Amigo1 (Amphoterin-induced protein 1) in Rattus norvegicus

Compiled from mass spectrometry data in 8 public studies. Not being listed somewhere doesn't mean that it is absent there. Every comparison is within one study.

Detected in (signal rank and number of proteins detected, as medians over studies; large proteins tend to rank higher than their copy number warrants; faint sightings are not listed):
  lateral septum: #2400 of 3800 (1 study)
  cerebellar white matter: #2800 of 4900 (1 study)
  spinal cord: #3400 of 6000 (2 studies, 2900 to 3900)
  cerebellum molecular layer: #3400 of 5100 (1 study)
  frontal cortex: #3800 of 5800 (2 studies, 3200 to 4300)
  hippocampus: #5000 of 8500 (2 studies, 4500 to 5500)